# Proteome of the Drosophila melanogaster female reproductive tract immediately after mating with wild-type males (rows 1–207 of 1662)

Virgin female fruit flies were mated to wild-type males and frozen as soon as copulation ended. Their reproductive tracts were then dissected with the ovaries removed at the lateral oviducts. At this moment the tract holds the freshly transferred ejaculate, which contains seminal fluid proteins made mainly in the male accessory glands.

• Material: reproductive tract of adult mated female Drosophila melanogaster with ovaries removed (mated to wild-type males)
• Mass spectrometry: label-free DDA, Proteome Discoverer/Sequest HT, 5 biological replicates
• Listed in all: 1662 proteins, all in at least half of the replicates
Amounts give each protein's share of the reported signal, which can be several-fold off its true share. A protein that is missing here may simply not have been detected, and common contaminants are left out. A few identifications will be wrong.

1. Accessory gland protein 36DE, isoform B (Acp36DE) [X2J8Y6]; 110000 ppm
2. Seminal fluid protein 60F (Sfp60F) [B4ZJA1]; 32000 ppm
3. Accessory gland-specific peptide 57Da (Mst57Da) [Q9VBL6]; 30000 ppm
4. Tropomyosin 2, isoform E (Tm2) [A0A0B4KHJ9]; 27000 ppm
5. AB hydrolase-1 domain-containing protein (CG17097) [E2QCS7]; 24000 ppm
6. Actin-57B (Act57B) [P53501]; 22000 ppm
7. FI03688p (Prm) [A4V1N8]; 22000 ppm
8. Accessory gland-specific peptide 70A (SP) [P05623]; 18000 ppm
9. Myosin regulatory light chain 2 (Mlc2) [P18432]; 18000 ppm
10. Tropomyosin-1, isoforms 9A/A/B (Tm1) [P06754]; 16000 ppm
11. Sallimus, isoform P (sls) [M9PEA0]; 15000 ppm
12. Uncharacterized protein, isoform F (CG33523) [M9PBR6]; 14000 ppm
13. Wings up A, isoform K (wupA) [M9PJQ5]; 13000 ppm
14. Accessory gland protein Acp53Ea (Acp53Ea) [O46199]; 13000 ppm
15. Cuticular protein 49Ae (Cpr49Ae) [Q95RB2]; 12000 ppm
16. Tubulin alpha-3 chain (alphaTub84D) [P06605]; 12000 ppm
17. ACP53C14B (Acp53C14b) [Q6GUR9]; 12000 ppm
18. ATP synthase subunit alpha, mitochondrial (blw) [P35381]; 12000 ppm
19. Adult cuticle protein 65Aa (Acp65Aa) [P91941]; 11000 ppm
20. Calcium-transporting ATPase (Ca-P60A) [A0A0B4LGB7]; 11000 ppm
21. Accessory gland-specific peptide 26Aa (Acp26Aa) [P10333]; 10000 ppm
22. Accessory gland protein Acp62F (Acp62F) [O46202]; 9100 ppm
23. ATP synthase subunit beta, mitochondrial (ATPsynbeta) [Q05825]; 8800 ppm
24. Myosin light chain alkali (Mlc1) [P06742]; 8300 ppm
25. Ejaculatory bulb-specific protein 2 (EbpII) [Q23982]; 7900 ppm
26. Uncharacterized protein, isoform H (fau) [A0A0B4LGZ7]; 7100 ppm
27. GH11711p (CG17093) [Q9VKT1]; 6900 ppm
28. Serpin 38F, isoform A (Spn3) [Q9VII7]; 6500 ppm
29. Cuticular protein 49Aa (Cpr49Aa) [A8DRW0]; 6000 ppm
30. ACP53C14A (Acp53C14a) [Q6GUT7]; 5800 ppm
31. GEO13347p1 (Sfp87B) [B4ZJA7]; 5700 ppm
32. Myosin heavy chain, isoform U (Mhc) [M9ND95]; 5500 ppm
33. Sodium/potassium-transporting ATPase subunit alpha (Atpalpha) [P13607]; 5200 ppm
34. Voltage-dependent anion-selective channel (porin) [Q94920]; 5000 ppm
35. Serpin 28F (Spn2) [Q9VLQ7]; 4800 ppm
36. GEO08953p1 (Dmel\CG17472) [Q9VIL5]; 4700 ppm
37. Uncharacterized protein (CG31883) [Q9VLB4]; 4700 ppm
38. Zormin, isoform J (zormin) [M9PBJ1]; 4500 ppm
39. Phosphoglucomutase 1 (Pgm1) [Q9VUY9]; 4400 ppm
40. Flotillin-1 (Flo1) [O61491]; 4300 ppm
41. Tubulin beta-2 chain (betaTub85D) [P61857]; 4300 ppm
42. Ejaculatory bulb-specific protein 1 (Ebp) [Q9U6L5]; 4300 ppm
43. Z band alternatively spliced PDZ-motif protein 52, isoform S (Zasp52) [G3JX28]; 4100 ppm
44. Uncharacterized protein (CG30395) [Q8MLV0]; 4100 ppm
45. ADP,ATP carrier protein (sesB) [Q26365]; 4000 ppm
46. Vacuolar proton pump subunit B (Vha55) [E1JIJ5]; 4000 ppm
47. Laminin subunit gamma-1 (LanB2) [P15215]; 3800 ppm
48. Arginine kinase (Argk) [A8JNP2]; 3600 ppm
49. Heat shock 70 kDa protein cognate 4 (Hsc70-4) [P11147]; 3600 ppm
50. Spectrin beta chain (beta-Spec) [Q00963]; 3600 ppm
51. Laminin subunit alpha (LanA) [Q00174]; 3500 ppm
52. Catalase (Cat) [P17336]; 3400 ppm
53. Seminal fluid protein 24Bb (Sfp24Bb) [B4ZJ91]; 3300 ppm
54. Mitochondrial-processing peptidase subunit beta (UQCR-C1) [Q9VFF0]; 3300 ppm
55. Cuticular protein 65Au, isoform A (Cpr65Au) [Q9I7Q5]; 3100 ppm
56. Uncharacterized protein, isoform A (Glycogenin) [Q9W2J5]; 3000 ppm
57. GH01592p (CtsK2) [Q7K5N8]; 3000 ppm
58. AT20732p (Dmel\CG33340) [Q8IMW8]; 2900 ppm
59. Odorant-binding protein 56g (Obp56g) [A1ZBQ4]; 2800 ppm
60. V-type proton ATPase subunit E (Vha26) [P54611]; 2800 ppm
61. ATP synthase subunit gamma, mitochondrial (ATPsyngamma) [O01666]; 2800 ppm
62. Papilin (Ppn) [Q868Z9]; 2700 ppm
63. H(+)-transporting two-sector ATPase (Vha68-2) [A4V0N4]; 2700 ppm
64. HDC01001 (Sfp26Ad) [Q6IHT7]; 2700 ppm
65. FI13205p (bs30c03.y1) [Q9VQS0]; 2600 ppm
66. Zye (zye) [Q9VPG1]; 2500 ppm
67. BcDNA.GH08860 (Tps1) [Q9Y119]; 2500 ppm
68. 3-hydroxyacyl-[acyl-carrier-protein] dehydratase (CG3523) [Q9VQL7]; 2500 ppm
69. Cytochrome c oxidase subunit 5A, mitochondrial (COX5A) [Q94514]; 2400 ppm
70. Histone H4 (His4) [P84040]; 2400 ppm
71. Upheld, isoform O (up) [M9PHR2]; 2400 ppm
72. AT02348p (UQCR-C2) [Q9VV75]; 2300 ppm
73. Alcohol dehydrogenase (Adh) [P00334]; 2200 ppm
74. Uncharacterized protein (CG42704) [M9MS77]; 2200 ppm
75. Rhea, isoform B (rhea) [Q9VSL8]; 2200 ppm
76. Troponin C, isoform 3 (TpnC73F) [P47949]; 2200 ppm
77. ATP synthase subunit d, mitochondrial (ATPsyn-d) [A0A0B4LHL7]; 2200 ppm
78. Glutactin (Glt) [P33438]; 2200 ppm
79. Vinculin (Vinc) [O46037]; 2200 ppm
80. Lectin-46Ca (lectin-46Ca) [A1Z7Z6]; 2100 ppm
81. Lectin-29Ca (lectin-29Ca) [Q9VLM0]; 2000 ppm
82. Tubulin beta-1 chain (betaTub56D) [Q24560]; 2000 ppm
83. Protein Obscurin (Obsc) [A8DYP0]; 2000 ppm
84. GEO11741p1 (Sfp79B) [B4ZJA5]; 1900 ppm
85. Neuroglian, isoform G (Nrg) [M9NEZ5]; 1900 ppm
86. Cheerio, isoform O (cher) [A0A0B4KHN1]; 1900 ppm
87. Uncharacterized protein, isoform B (CG1648) [A1Z7Z4]; 1900 ppm
88. ATP synthase subunit O, mitochondrial (ATPsynO) [Q24439]; 1800 ppm
89. Complex I-15 kDa (CG11455) [Q7K1C0]; 1800 ppm
90. Protein disulfide-isomerase (Pdi) [P54399]; 1800 ppm
91. Cuticular protein 47Ea (Cpr47Ea) [A1Z8H1]; 1700 ppm
92. Aldehyde dehydrogenase (Aldh) [Q9VLC5]; 1700 ppm
93. Uncharacterized protein, isoform B (CG14034) [Q0E8T1]; 1700 ppm
94. Glycerol-3-phosphate dehydrogenase (Gpo-1) [Q7K569]; 1600 ppm
95. GEO11768p1 (Sfp70A4) [B4ZJA3]; 1600 ppm
96. Eukaryotic translation elongation factor 2 (eEF2) [P13060]; 1600 ppm
97. Aconitate hydratase, mitochondrial (CG4706) [Q8T4D6]; 1600 ppm
98. Glutamate dehydrogenase (CG4434) [Q9VCN3]; 1600 ppm
99. Succinate--CoA ligase (skap) [A0A0B4JCW4]; 1500 ppm
100. Muscle-specific protein 300 kDa, isoform B (Msp-300) [M9MRD4]; 1500 ppm
101. Histone H2B (His2B) [P02283]; 1500 ppm
102. Midline fasciclin, isoform C (mfas) [Q9VGF0]; 1500 ppm
103. IP20609p (lectin-30A) [Q6GV06]; 1500 ppm
104. NADH-ubiquinone oxidoreductase 75 kDa subunit, mitochondrial (ND-75) [Q94511]; 1500 ppm
105. Alpha-1,4 glucan phosphorylase (GlyP) [A4UZZ4]; 1500 ppm
106. Aquarius (CG14061) [Q9VAT7]; 1400 ppm
107. Dihydrolipoyllysine-residue succinyltransferase component of 2-oxoglutarate dehydrogenase complex, mitochondrial (CG5214) [Q9VGQ1]; 1400 ppm
108. Cytochrome c oxidase subunit (CG14235) [Q9VWD1]; 1400 ppm
109. V-type proton ATPase subunit a (Vha100-2) [Q9VE75]; 1400 ppm
110. Seminal fluid protein 78E, isoform B (Sfp78E) [M9PG65]; 1400 ppm
111. ATP synthase subunit b, mitochondrial (ATPsynB) [Q94516]; 1400 ppm
112. Sex-regulated protein janus-B (ocn) [Q9Y170]; 1400 ppm
113. Arginine kinase (CG4546) [Q9VF23]; 1400 ppm
114. Cytochrome c oxidase subunit 4, isoform A (CG10664) [Q9VIQ8]; 1400 ppm
115. Uncharacterized protein (CG43074) [M9NDZ8]; 1400 ppm
116. Enoyl-CoA hydratase (CG4389) [Q9V397]; 1400 ppm
117. GH09427p (CG6183) [Q7JWE2]; 1400 ppm
118. RT04067p (Sfp35C) [D1Z365]; 1400 ppm
119. Pyruvate carboxylase (CG1516) [Q7KN97]; 1400 ppm
120. Muscle LIM protein Mlp84B (Mlp84B) [Q24400]; 1300 ppm
121. UPAR/Ly6 domain-containing protein bero (bero) [Q9VII1]; 1300 ppm
122. Uncharacterized protein (CG43788) [A0A0B4KEX7]; 1300 ppm
123. Uncharacterized protein, isoform K (CG33205) [M9PC24]; 1300 ppm
124. Succinate dehydrogenase [ubiquinone] flavoprotein subunit, mitochondrial (SdhA) [Q94523]; 1300 ppm
125. AT03573p (lectin-46Cb) [Q7JY62]; 1300 ppm
126. Uncharacterized protein (CG12860) [A1Z9T6]; 1300 ppm
127. Muscle-specific protein 20 (Mp20) [P14318]; 1300 ppm
128. Laminin subunit beta-1 (LanB1) [P11046]; 1200 ppm
129. Regucalcin homologue (regucalcin) [Q9VYR1]; 1200 ppm
130. Uncharacterized protein (CG31680) [Q8INU9]; 1200 ppm
131. LD37169p (dHspB8) [Q9VWG1]; 1200 ppm
132. GEO09626p1 (ND-MLRQ) [Q8SYJ2]; 1200 ppm
133. Aconitate hydratase, mitochondrial (Acon) [Q9VIE8]; 1200 ppm
134. CAP, isoform X (CAP) [A0A0B4K7L3]; 1200 ppm
135. SCP domain-containing protein (CG42564) [Q9VI17]; 1200 ppm
136. AT20289p (SP191) [Q8T429]; 1200 ppm
137. Antares, isoform A (CG30488) [Q4V3Y4]; 1200 ppm
138. Uncharacterized protein, isoform A (CG9997) [Q9VAT8]; 1200 ppm
139. Collagen alpha-1(IV) chain (Col4a1) [P08120]; 1100 ppm
140. BG642163, isoform A (BG642163) [Q3HKQ0]; 1100 ppm
141. IP02289p (Obp56f) [Q7KE32]; 1100 ppm
142. GEO13384p1 (Sfp33A3) [E1JHG2]; 1100 ppm
143. Hu li tai shao, isoform Q (hts) [A0A0B4K7A5]; 1100 ppm
144. Cuticular protein 67B (Cpr67B) [Q9VSY0]; 1100 ppm
145. Uncharacterized protein, isoform B (CG43147) [M9NFS2]; 1100 ppm
146. ATP synthase-coupling factor 6, mitochondrial (ATPsyn-Cf6) [D1Z3A2]; 1100 ppm
147. Cytochrome P450 4g1 (Cyp4g1) [Q9V3S0]; 1100 ppm
148. Uncharacterized protein, isoform T (CG34417) [M9PDW8]; 1100 ppm
149. Trehalose 6-phosphate phosphatase (CG5177) [Q9VM18]; 1100 ppm
150. GH07855p (anon-WO0140519.78) [Q7K2U6]; 1100 ppm
151. Cytochrome P450 9b2 (Cyp9b2) [Q9V4I1]; 1000 ppm
152. Pyruvate kinase (Pyk) [O62619]; 1000 ppm
153. Succinate--CoA ligase (CG6255) [Q9VDW7]; 1000 ppm
154. ATP synthase, delta subunit, isoform A (l(1)G0230) [Q9W2X6]; 1000 ppm
155. Cytochrome c oxidase subunit 5B, isoform A (CG11015) [Q9VMB9]; 1000 ppm
156. AT13777p (Dmel\CG12861) [Q8T465]; 1000 ppm
157. Small ribosomal subunit protein eS1 (RpS3A) [P55830]; 1000 ppm
158. Peptidyl-prolyl cis-trans isomerase (CG2852) [Q9W227]; 1000 ppm
159. Acetyl-CoA deacylase (CG7920) [Q9VAC1]; 990 ppm
160. Dihydrolipoyllysine-residue acetyltransferase (CG5261) [Q9VM14]; 990 ppm
161. AT18965p (bs30h03.y1) [Q9VCJ6]; 990 ppm
162. Histone H3.3A (His3.3A) [C0HL66]; 980 ppm
163. trypsin (Dmel\CG34130) [Q0KI07]; 980 ppm
164. GH14048p (anon-WO0140519.212) [Q9VE97]; 970 ppm
165. Elongation factor 1-gamma (eEF1gamma) [Q9NJH0]; 970 ppm
166. Endoplasmic reticulum chaperone BiP (Hsc70-3) [P29844]; 960 ppm
167. Muscle LIM protein 1 (Mlp60A) [P53777]; 950 ppm
168. Sulfhydryl oxidase (CG17843) [Q9VD61]; 950 ppm
169. HL04814p (slf) [Q8SZK9]; 950 ppm
170. tyrosinase (PPO1) [Q7K2W6]; 950 ppm
171. Large ribosomal subunit protein uL4 (RpL4) [P09180]; 940 ppm
172. Phosphate carrier protein, mitochondrial (Mpcp2) [Q0E8E8]; 930 ppm
173. Viking, isoform A (vkg) [Q9VMV5]; 930 ppm
174. Small ribosomal subunit protein uS3 (RpS3) [Q06559]; 920 ppm
175. Protein disulfide-isomerase (ERp60) [Q3YMU0]; 920 ppm
176. Cuticular protein 62Bb, isoform A (Cpr62Bb) [Q9W078]; 920 ppm
177. Transferrin (Tsf1) [Q9VWV6]; 900 ppm
178. GEO07517p1 (Obp56d) [A0A0B4LGZ8]; 900 ppm
179. Large ribosomal subunit protein uL10 (RpLP0) [P19889]; 890 ppm
180. Reticulon-like protein (Rtnl1) [E1JHT6]; 890 ppm
181. GEO08224p1 (Obp56e) [Q7K088]; 890 ppm
182. Annexin B9 (AnxB9) [P22464]; 880 ppm
183. Elongation factor 1-alpha 1 (eEF1alpha1) [P08736]; 880 ppm
184. IP07407p (Dmel\CG31659) [Q1ECA7]; 870 ppm
185. Glycerol-3-phosphate dehydrogenase [NAD(+)], cytoplasmic (Gpdh1) [P13706]; 860 ppm
186. Putative ATP synthase subunit f, mitochondrial (ATPsynF) [Q9W141]; 850 ppm
187. HL02234p (Vajk3) [Q9V3Z9]; 850 ppm
188. HDC03337 (BP1077) [Q6IH48]; 830 ppm
189. Dihydrolipoyl dehydrogenase (CG7430) [Q9VVL7]; 820 ppm
190. transketolase (Tkt) [Q9VHN7]; 820 ppm
191. Nidogen (Ndg) [A1Z877]; 820 ppm
192. Sulfhydryl oxidase (CG6690) [Q9VD62]; 810 ppm
193. Pyruvate dehydrogenase E1 component subunit beta, mitochondrial (Pdhb) [Q7K5K3]; 810 ppm
194. Probable isocitrate dehydrogenase [NAD] subunit alpha, mitochondrial (Idh3a) [Q9VWH4]; 800 ppm
195. Uncharacterized protein, isoform D (CG42789) [A0A6F7TBF5]; 790 ppm
196. Cytochrome c oxidase subunit 7A, mitochondrial (COX7A) [Q9VHS2]; 780 ppm
197. Uncharacterized protein, isoform A (CG17127) [Q9VKQ2]; 780 ppm
198. Uncharacterized protein (CG31418) [Q9VEL5]; 780 ppm
199. SET and MYND domain containing, arthropod-specific, member 9, isoform A (CG12119) [Q9W373]; 780 ppm
200. Uncharacterized protein, isoform E (CG4836) [B7Z0M7]; 780 ppm
201. Yolk protein 3, isoform B (Yp3) [X2JEX8]; 770 ppm
202. Imaginal disc growth factor 4, isoform C (Idgf4) [X2JEB6]; 770 ppm
203. acetyl-CoA C-acyltransferase (Mtpbeta) [Q9W1H8]; 770 ppm
204. Vitellogenin-1 (Yp1) [P02843]; 770 ppm
205. 14-3-3 protein zeta (14-3-3zeta) [P29310]; 760 ppm
206. Enolase (Eno) [P15007]; 760 ppm
207. Integrin alpha-PS2 (if) [P12080]; 750 ppm

Male seminal fluid proteins such as Acp36DE, Sfp60F, Mst57Da and sex peptide rank among the most abundant proteins, because the ejaculate was still in the tract when it was sampled. Tropomyosins, myosin chains and sallimus come from the muscular walls of the uterus and oviducts. Cuticular proteins reflect the cuticle-lined parts of the tract.